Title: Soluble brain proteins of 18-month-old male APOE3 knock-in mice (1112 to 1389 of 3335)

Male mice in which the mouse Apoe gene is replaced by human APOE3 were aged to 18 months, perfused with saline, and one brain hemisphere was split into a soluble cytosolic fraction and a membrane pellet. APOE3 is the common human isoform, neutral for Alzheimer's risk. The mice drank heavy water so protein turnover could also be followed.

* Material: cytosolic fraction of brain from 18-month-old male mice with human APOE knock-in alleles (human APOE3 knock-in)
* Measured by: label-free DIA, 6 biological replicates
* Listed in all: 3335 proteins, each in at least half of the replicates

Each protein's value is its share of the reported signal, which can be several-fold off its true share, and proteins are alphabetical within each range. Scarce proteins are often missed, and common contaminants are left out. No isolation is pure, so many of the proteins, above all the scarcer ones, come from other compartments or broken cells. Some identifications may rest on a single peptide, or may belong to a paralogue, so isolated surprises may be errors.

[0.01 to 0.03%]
Lysophosphatidylserine lipase ABHD12 (Abhd12): known location: endoplasmic reticulum and mitochondrion; Medium-chain specific acyl-CoA dehydrogenase, mitochondrial (Acadm): known location: mitochondrion; Aminoacylase-1 (Acy1): known location: cytoplasm; Disintegrin and metalloproteinase domain-containing protein 22 (Adam22): known location: cell membrane and cell projection; Adenylate cyclase type 5 (Adcy5): known location: cell membrane and cell projection; Arf-GAP with GTPase, ANK repeat and PH domain-containing protein 3 (Agap3): known location: cytoplasm; 1-acyl-sn-glycerol-3-phosphate acyltransferase alpha (Agpat1): known location: endoplasmic reticulum; Adenylate kinase 4, mitochondrial (Ak4): known location: mitochondrion; CD166 antigen (Alcam): known location: cell membrane and cell projection; Acylamino-acid-releasing enzyme (Apeh): known location: cytoplasm; Coatomer subunit delta (Arcn1): known location: cytoplasm and Golgi; ADP-ribosylation factor 6 (Arf6): known location: cytoplasm and cytosol; ADP-ribosylation factor GTPase-activating protein 1 (Arfgap1): known location: cytoplasm and Golgi; Brefeldin A-inhibited guanine nucleotide-exchange protein 1 (Arfgef1): known location: cytoplasm and perinuclear region; Arf-GAP with SH3 domain, ANK repeat and PH domain-containing protein 1 (Asap1): known location: cytoplasm and membrane; Potassium-transporting ATPase alpha chain 1 (Atp4a): known location: apical cell membrane; V-type proton ATPase subunit F (Atp6v1f): known location: cytoplasmic vesicle and secretory vesicle; ATP synthase mitochondrial F1 complex assembly factor 1 (Atpaf1): known location: mitochondrion; Ataxin-2-like protein (Atxn2l): known location: membrane and cytoplasm; UPF0696 protein C11orf68 homolog (Bles03); Flavin reductase (NADPH) (Blvrb): known location: cytoplasm; Serine/threonine-protein kinase B-raf (Braf): known location: nucleus and cytoplasm; Calcium-binding protein 39-like (Cab39l); Voltage-dependent calcium channel subunit alpha-2/delta-1 (Cacna2d1): known location: membrane and cell membrane; Calcyclin-binding protein (Cacybp): known location: nucleus and cytoplasm; Cell adhesion molecule 2 (Cadm2): known location: cell membrane and synapse; Cell adhesion molecule 4 (Cadm4): known location: membrane; Calcium/calmodulin-dependent protein kinase type 1D (Camk1d): known location: cytoplasm and nucleus; Caskin-1 (Caskin1): known location: cytoplasm; Cell cycle and apoptosis regulator protein 2 (Ccar2): known location: nucleus and cytoplasm.
CUGBP Elav-like family member 2 (Celf2): known location: nucleus and cytoplasm; Coiled-coil-helix-coiled-coil-helix domain-containing protein 2 (Chchd2): known location: nucleus and mitochondrion; Anamorsin (Ciapin1): known location: cytoplasm and nucleus; CAP-Gly domain-containing linker protein 2 (Clip2): known location: cytoplasm and cytoskeleton; Contactin-associated protein 1 (Cntnap1): known location: membrane and cell junction; Carboxypeptidase E (Cpe): known location: cytoplasmic vesicle and secretory vesicle; Copine-1 (Cpne1): known location: nucleus and cytoplasm; Cullin-2 (Cul2): known location: nucleus; NADH-cytochrome b5 reductase 3 (Cyb5r3): known location: endoplasmic reticulum and mitochondrion; Drebrin (Dbn1): known location: cytoplasm and cell projection; Drebrin-like protein (Dbnl): known location: cytoplasm and cytoskeleton; Putative hydrolase DDAH2 (Ddah2): known location: cytoplasm and mitochondrion; Aromatic-L-amino-acid decarboxylase (Ddc); ATP-dependent RNA helicase DDX19A (Ddx19a): known location: cytoplasm and nucleus; ATP-dependent RNA helicase DHX15 (Dhx15): known location: nucleus and nucleolus; Disco-interacting protein 2 homolog B (Dip2b): known location: cell projection and dendrite; GTP-binding protein Di-Ras1 (Diras1): known location: cell membrane; DnaJ homolog subfamily A member 2 (Dnaja2): known location: membrane; DnaJ homolog subfamily C member 5 (Dnajc5): known location: cytoplasm and cytosol; Developmentally-regulated GTP-binding protein 2 (Drg2): known location: nucleus and cytoplasm; Cytoplasmic dynein 1 light intermediate chain 2 (Dync1li2): known location: cytoplasm and cytoskeleton; Dynein light chain 2, cytoplasmic (Dynll2): known location: cytoplasm and cytoskeleton; EH domain-containing protein 4 (Ehd4): known location: early endosome membrane and recycling endosome membrane; Eukaryotic translation initiation factor 2 subunit 1 (Eif2s1): known location: cytoplasm and stress granule; Eukaryotic translation initiation factor 3 subunit I (Eif3i): known location: cytoplasm; Eukaryotic initiation factor 4A-III (Eif4a3): known location: nucleus and cytoplasm; Eukaryotic translation initiation factor 4 gamma 2 (Eif4g2); Eukaryotic translation initiation factor 5 (Eif5): known location: cytoplasm; EARP and GARP complex-interacting protein 1 (Eipr1): known location: Golgi; ELAV-like protein 2 (Elavl2).
ELAV-like protein 4 (Elavl4): known location: cytoplasm and perikaryon; Elongin-B (Elob): known location: nucleus; Echinoderm microtubule-associated protein-like 2 (Eml2): known location: cytoplasm and cytoskeleton; EPM2A-interacting protein 1 (Epm2aip1): known location: endoplasmic reticulum; Epidermal growth factor receptor substrate 15 (Eps15): known location: cytoplasm and cell membrane; Erlin-2 (Erlin2): known location: endoplasmic reticulum; Eukaryotic peptide chain release factor subunit 1 (Etf1): known location: cytoplasm; Phenylalanine--tRNA ligase beta subunit (Farsb): known location: cytoplasm; F-box/LRR-repeat protein 16 (Fbxl16); Farnesyl pyrophosphate synthase (Fdps): known location: cytoplasm; Fermitin family homolog 2 (Fermt2): known location: cytoplasm and cell cortex; Fragile X messenger ribonucleoprotein 1 (Fmr1): known location: cytoplasm and cytoplasmic ribonucleoprotein granule; Far upstream element-binding protein 1 (Fubp1): known location: nucleus; Lysosomal alpha-glucosidase (Gaa): known location: lysosome; Galactokinase (Galk1); GTPase-activating protein and VPS9 domain-containing protein 1 (Gapvd1): known location: membrane and endosome; Glutamine amidotransferase-like class 1 domain-containing protein 1 (Gatd1): known location: secreted and early endosome; Glutamate--cysteine ligase regulatory subunit (Gclm); GDP-L-fucose synthase (Gfus); Mannose-1-phosphate guanylyltransferase catalytic subunit beta (Gmppb): known location: cytoplasm; GMP reductase 1 (Gmpr); Guanine nucleotide-binding protein subunit alpha-13 (Gna13): known location: membrane and melanosome; Glucosamine-6-phosphate deaminase 2 (Gnpda2): known location: cytoplasm; G protein-regulated inducer of neurite outgrowth 1 (Gprin1): known location: cell membrane and cell projection; Phospholipid hydroperoxide glutathione peroxidase GPX4 (Gpx4): known location: mitochondrion and cytoplasm; Growth factor receptor-bound protein 2 (Grb2): known location: nucleus and cytoplasm; Glutamate receptor 2 (Gria2): known location: cell membrane and postsynaptic cell membrane; Glycogen synthase kinase-3 beta (Gsk3b): known location: cytoplasm and nucleus; Gelsolin (Gsn): known location: cytoplasm and cytoskeleton; Histone H1.4 (H1-4): known location: nucleus and chromosome.
Hepatic and glial cell adhesion molecule (Hepacam): known location: cytoplasm and cell membrane; 3-hydroxyisobutyryl-CoA hydrolase, mitochondrial (Hibch): known location: mitochondrion; Hydroxymethylglutaryl-CoA lyase, mitochondrial (Hmgcl): known location: mitochondrion and peroxisome; Heme oxygenase 2 (Hmox2): known location: microsome membrane and endoplasmic reticulum; Huntingtin (Htt): known location: cytoplasm and nucleus; E3 ubiquitin-protein ligase HUWE1 (Huwe1): known location: cytoplasm and nucleus; Insulin-degrading enzyme (Ide): known location: cytoplasm and cytosol; Importin-7 (Ipo7): known location: cytoplasm and nucleus; Inositol 1,4,5-trisphosphate-gated calcium channel ITPR1 (Itpr1): known location: endoplasmic reticulum and cytoplasmic vesicle; Lysine--tRNA ligase (Kars1): known location: cytoplasm and cytosol; Kinesin-like protein KIF1A (Kif1a): known location: cytoplasm and cytoskeleton; Kinesin-1 heavy chain (Kif5b): known location: cytoplasm and cytoskeleton; Importin subunit alpha-5 (Kpna1): known location: cytoplasm and nucleus; Importin subunit alpha-3 (Kpna4): known location: cytoplasm and nucleus; Leucine--tRNA ligase, cytoplasmic (Lars1): known location: cytoplasm; Microtubule-actin cross-linking factor 1, isoforms 1/2/3/4 (Macf1): known location: cytoplasm and cytoskeleton; MAP kinase-activating death domain protein (Madd): known location: cell membrane and cytoplasm; Microtubule-associated protein 1S (Map1s): known location: nucleus and cytoplasm; Dual specificity mitogen-activated protein kinase kinase 2 (Map2k2): known location: cytoplasm and membrane; Malignant T-cell-amplified sequence 1 (Mcts1): known location: cytoplasm; NADP-dependent malic enzyme, mitochondrial (Me3): known location: mitochondrion; 55 kDa erythrocyte membrane protein (Mpp1): known location: cell membrane and cell projection; Microtubule cross-linking factor 3 (Mtcl3): known location: membrane; Monofunctional C1-tetrahydrofolate synthase, mitochondrial (Mthfd1l): known location: mitochondrion; N-acetyl-D-glucosamine kinase (Nagk); Alpha-soluble NSF attachment protein (Napa): known location: cell membrane; Neural cell adhesion molecule 2 (Ncam2): known location: cell membrane; N-terminal EF-hand calcium-binding protein 2 (Necab2): known location: cytoplasm and cell projection; Nucleoside diphosphate kinase 3 (Nme3): known location: mitochondrion and cytoplasm; Numb-like protein (Numbl): known location: cytoplasm.
Nuclear transport factor 2 (Nutf2): known location: cytoplasm and cytosol; Protein O-GlcNAcase (Oga): known location: cytoplasm and nucleus; Dynamin-like GTPase OPA1, mitochondrial (Opa1): known location: mitochondrion; Pyruvate dehydrogenase protein X component, mitochondrial (Pdhx): known location: mitochondrion; Xaa-Pro dipeptidase (Pepd); Phosphatidylinositol 5-phosphate 4-kinase type-2 alpha (Pip4k2a): known location: cell membrane and nucleus; Membrane-associated phosphatidylinositol transfer protein 1 (Pitpnm1): known location: cytoplasm and Golgi; Polycystin-1 (Pkd1): known location: cell membrane and cell projection; Liprin-alpha-3 (Ppfia3): known location: cytoplasm and cytoplasmic vesicle; Protein phosphatase 1H (Ppm1h): known location: nucleus and cytoplasm; cAMP-dependent protein kinase type I-alpha regulatory subunit (Prkar1a): known location: cell membrane; cAMP-dependent protein kinase type I-beta regulatory subunit (Prkar1b): known location: cell membrane; cAMP-dependent protein kinase type II-alpha regulatory subunit (Prkar2a): known location: cytoplasm and cell membrane; Glucosidase 2 subunit beta (Prkcsh): known location: endoplasmic reticulum; Interferon-inducible double-stranded RNA-dependent protein kinase activator A (Prkra): known location: cytoplasm and perinuclear region; Protein arginine N-methyltransferase 1 (Prmt1): known location: nucleus and nucleoplasm; Protein arginine N-methyltransferase 5 (Prmt5): known location: cytoplasm and nucleus; 26S proteasome non-ATPase regulatory subunit 12 (Psmd12); Polypyrimidine tract-binding protein 2 (Ptbp2): known location: nucleus; Prostaglandin E synthase 3 (Ptges3): known location: cytoplasm; Prostaglandin reductase 2 (Ptgr2): known location: cytoplasm; Protein-tyrosine kinase 2-beta (Ptk2b): known location: cytoplasm and perinuclear region; Receptor-type tyrosine-protein phosphatase S (Ptprs): known location: cell membrane and cell projection; Glutamine--tRNA ligase (Qars1): known location: cytoplasm and cytosol; Rab3 GTPase-activating protein non-catalytic subunit (Rab3gap2): known location: cytoplasm and endoplasmic reticulum; Ras-related protein Rab-5B (Rab5b): known location: cell membrane and early endosome membrane; Rap1 GTPase-activating protein 2 (Rap1gap2): known location: cytoplasm; Serine hydrolase RBBP9 (Rbbp9); RNA-binding protein 3 (Rbm3): known location: nucleus and cytoplasm; Regulator of G-protein signaling 6 (Rgs6): known location: cytoplasm and cytosol.
Large ribosomal subunit protein eL19 (Rpl19): known location: cytoplasm; Dolichyl-diphosphooligosaccharide--protein glycosyltransferase subunit 2 (Rpn2): known location: endoplasmic reticulum; Small ribosomal subunit protein eS26 (Rps26): known location: cytoplasm and cytosol; RNA transcription, translation and transport factor protein (RTRAF): known location: nucleus and cytoplasm; RuvB-like 2 (Ruvbl2): known location: nucleus and nucleoplasm; Ryanodine receptor 2 (Ryr2): known location: sarcoplasmic reticulum membrane; Phosphatidylinositol-3-phosphatase SAC1 (Sacm1l): known location: endoplasmic reticulum and Golgi; Myotubularin-related protein 5 (Sbf1): known location: cytoplasm and perinuclear region; SEC14-like protein 2 (Sec14l2): known location: cytoplasm and nucleus; Protein transport protein Sec23A (Sec23a): known location: cytoplasmic vesicle and copii-coated vesicle membrane; Alpha-1-antitrypsin 1-5 (Serpina1e): known location: secreted; Leukocyte elastase inhibitor B (Serpinb1b): known location: cytoplasm; Serpin B6 (Serpinb6): known location: cytoplasm; Protein SET (Set): known location: cytoplasm and cytosol; Histone-lysine N-methyltransferase SETD7 (Setd7): known location: nucleus and chromosome; Splicing factor 1 (Sf1): known location: nucleus; Small glutamine-rich tetratricopeptide repeat-containing protein alpha (Sgta): known location: cytoplasm and nucleus; SH3 domain-binding glutamic acid-rich-like protein 3 (Sh3bgrl3): known location: cytoplasm and cytosol; SH3 and multiple ankyrin repeat domains protein 2 (Shank2): known location: apical cell membrane and cytoplasm; Serine/threonine-protein kinase SIK3 (Sik3): known location: cytoplasm; Spermine synthase (Sms); Small nuclear ribonucleoprotein Sm D3 (Snrpd3): known location: cytoplasm and cytosol; Sequestosome-1 (Sqstm1): known location: cytoplasmic vesicle and autophagosome; Lupus La protein homolog (Ssb): known location: nucleus; Serine-threonine kinase receptor-associated protein (Strap): known location: cytoplasm and nucleus; E3 ubiquitin-protein ligase CHIP (Stub1): known location: cytoplasm and nucleus; Syntaxin-1A (Stx1a): known location: cytoplasmic vesicle and secretory vesicle; Syntaxin-7 (Stx7): known location: early endosome membrane; Synaptotagmin-11 (Syt11): known location: cytoplasmic vesicle membrane and perikaryon; Threonine--tRNA ligase 2, cytoplasmic (Tars3): known location: cytoplasm and nucleus.
Thioredoxin-related transmembrane protein 2 (Tmx2): known location: endoplasmic reticulum and mitochondrion; Thioredoxin-related transmembrane protein 4 (Tmx4): known location: nucleus and endoplasmic reticulum; Tripeptidyl-peptidase 2 (Tpp2): known location: cytoplasm and nucleus; Trafficking protein particle complex subunit 3 (Trappc3): known location: Golgi and endoplasmic reticulum; Tripartite motif-containing protein 3 (Trim3): known location: cytoplasm and early endosome; Pre-rRNA-processing protein TSR2 homolog (Tsr2); Transthyretin (Ttr): known location: secreted; Twinfilin-2 (Twf2): known location: cytoplasm and cytoskeleton; UDP-N-acetylhexosamine pyrophosphorylase-like protein 1 (Uap1l1); Ubiquitin-associated protein 2-like (Ubap2l): known location: nucleus and chromosome; Ubiquitin domain-containing protein UBFD1 (Ubfd1); Ubiquitin recognition factor in ER-associated degradation protein 1 (Ufd1): known location: nucleus and cytoplasm; Vacuolar protein sorting-associated protein 45 (Vps45): known location: Golgi and endosome membrane; Vacuolar protein sorting-associated protein 4B (Vps4b): known location: late endosome membrane; von Willebrand factor A domain-containing protein 5A (Vwa5a); Actin-binding protein WASF3 (Wasf3): known location: cytoplasm and cytoskeleton; WASH complex subunit 5 (Washc5): known location: cytoplasm and cytosol; WD repeat-containing protein 13 (Wdr13): known location: nucleus; WD repeat-containing protein 54 (Wdr54): known location: vesicle and cytoplasm; Exportin-1 (Xpo1): known location: cytoplasm and nucleus.

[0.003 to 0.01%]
Acetyl-CoA carboxylase 1 (Acaca): known location: cytoplasm and cytosol; Short-chain specific acyl-CoA dehydrogenase, mitochondrial (Acads): known location: mitochondrion; Alcohol dehydrogenase class-3 (Adh5): known location: cytoplasm; Adenylate kinase isoenzyme 5 (Ak5): known location: cytoplasm; Aldose reductase-related protein 2 (Akr1b8): known location: cytoplasm; AP-3 complex subunit sigma-2 (Ap3s2): known location: Golgi and cytoplasmic vesicle membrane; Ataxin-10 (Atxn10): known location: cytoplasm and perinuclear region; BAR/IMD domain-containing adapter protein 2 (Baiap2): known location: cytoplasm and membrane; eIF5-mimic protein 2 (Bzw1); Phospholipid transfer protein C2CD2L (C2cd2l): known location: endoplasmic reticulum and cell membrane; Cell adhesion molecule 1 (Cadm1): known location: cell membrane and synaptic cell membrane; Caprin-1 (Caprin1): known location: cytoplasm and cytoplasmic ribonucleoprotein granule; Cysteine--tRNA ligase, cytoplasmic (Cars1): known location: cytoplasm; Coiled-coil domain-containing protein 22 (Ccdc22): known location: endosome and cytoplasm; Carboxymethylenebutenolidase homolog (Cmbl): known location: cytoplasm and cytosol; Casein kinase II subunit alpha' (Csnk2a2): known location: nucleus and cytoplasm; Cytochrome c1, heme protein, mitochondrial (Cyc1): known location: mitochondrion; Dynactin subunit 4 (Dctn4): known location: cytoplasm and cytoskeleton; Proteasome adapter and scaffold protein ECM29 (Ecpas): known location: endoplasmic reticulum and endosome; Eukaryotic translation initiation factor 3 subunit E (Eif3e): known location: cytoplasm and nucleus; Eukaryotic translation initiation factor 5B (Eif5b): known location: cytoplasm; ELAV-like protein 1 (Elavl1): known location: cytoplasm and nucleus; Echinoderm microtubule-associated protein-like 1 (Eml1): known location: cytoplasm and perinuclear region; Endoplasmic reticulum-Golgi intermediate compartment protein 1 (Ergic1): known location: endoplasmic reticulum and Golgi; Phenylalanine--tRNA ligase alpha subunit (Farsa): known location: cytoplasm; Filamin-A (Flna): known location: cytoplasm and cell cortex; Fibronectin type III and SPRY domain-containing protein 1 (Fsd1): known location: cytoplasm and cytoskeleton.
Guanine nucleotide-binding protein G(olf) subunit alpha (Gnal): known location: cell membrane; Guanine nucleotide-binding protein G(t) subunit alpha-2 (Gnat2): known location: cell projection and cilium; Maleylacetoacetate isomerase (Gstz1): known location: cytoplasm; Estradiol 17-beta-dehydrogenase 11 (Hsd17b11): known location: endoplasmic reticulum and lipid droplet; Immunoglobulin heavy constant mu (Ighm): known location: secreted and cell membrane; Ras GTPase-activating-like protein IQGAP1 (Iqgap1): known location: cell membrane and nucleus; ATP-sensitive inward rectifier potassium channel 10 (Kcnj10): known location: membrane and basolateral cell membrane; Microtubule-associated protein RP/EB family member 1 (Mapre1): known location: cytoplasm and cytoskeleton; Matrin-3 (Matr3): known location: nucleus; Methyltransferase-like 26 (Mettl26); Transport and Golgi organization protein 1 homolog (Mia3): known location: endoplasmic reticulum; 3-mercaptopyruvate sulfurtransferase (Mpst): known location: cytoplasm and mitochondrion; Myb-binding protein 1A (Mybbp1a): known location: nucleus and nucleolus; MYG1 exonuclease (Myg1): known location: nucleus and nucleoplasm; NEDD8-activating enzyme E1 regulatory subunit (Nae1): known location: cell membrane; ATP-dependent (S)-NAD(P)H-hydrate dehydratase (Naxd): known location: mitochondrion; Protein NDRG1 (Ndrg1): known location: cytoplasm and cytosol; LIM zinc-binding domain-containing Nebulette (Nebl): known location: cytoplasm; NHL repeat-containing protein 2 (Nhlrc2): known location: cytoplasm and cytosol; Deaminated glutathione amidase (Nit1): known location: mitochondrion and cytoplasm; Nuclear pore complex protein Nup85 (Nup85): known location: nucleus and nuclear pore complex; 5-oxoprolinase (Oplah): known location: cytoplasm and cytosol; Propionyl-CoA carboxylase alpha chain, mitochondrial (Pcca): known location: mitochondrion; Ethanolamine-phosphate cytidylyltransferase (Pcyt2); Pyridoxal-dependent decarboxylase domain-containing protein 1 (Pdxdc1); PRKCA-binding protein (Pick1): known location: cytoplasm and perinuclear region; Protein phosphatase 1E (Ppm1e): known location: nucleus and cytoplasm.
Serine/threonine-protein phosphatase 2A 65 kDa regulatory subunit A beta isoform (Ppp2r1b); Palmitoyl-protein thioesterase 1 (Ppt1): known location: lysosome and secreted; Prostamide/prostaglandin F synthase (Prxl2b): known location: cytoplasm and cytosol; Ras-related protein Rab-3B (Rab3b): known location: cell membrane and Golgi; Guanine nucleotide exchange factor MSS4 (Rabif); Ran-specific GTPase-activating protein (Ranbp1); Histone-binding protein RBBP7 (Rbbp7): known location: nucleus; GTP-binding protein Rheb (Rheb): known location: endomembrane system and lysosome; Large ribosomal subunit protein eL39 (Rpl39): known location: cytoplasm; Ribosomal protein S6 kinase alpha-1 (Rps6ka1): known location: nucleus and cytoplasm; Ribosomal protein S6 kinase alpha-2 (Rps6ka2): known location: nucleus and cytoplasm; Saccharopine dehydrogenase-like oxidoreductase (Sccpdh); Secretogranin-2 (Scg2): known location: secreted; SERPINE1 mRNA-binding protein 1 (Serbp1): known location: cytoplasm and nucleus; Gamma-synuclein (Sncg): known location: cytoplasm and perinuclear region; Alpha-1-syntrophin (Snta1): known location: cell membrane and sarcolemma; Sorting nexin-27 (Snx27): known location: early endosome membrane and cytoplasm; Striatin-3 (Strn3): known location: cytoplasm and membrane; Transcription elongation factor A protein 1 (Tcea1): known location: nucleus; Talin-1 (Tln1): known location: cell projection and ruffle membrane; Tropomyosin alpha-1 chain (Tpm1): known location: cytoplasm and cytoskeleton; Trafficking protein particle complex subunit 4 (Trappc4): known location: postsynaptic cell membrane and Golgi; UBX domain-containing protein 1 (Ubxn1): known location: cytoplasm; Regulator of nonsense transcripts 1 (Upf1): known location: cytoplasm and p-body.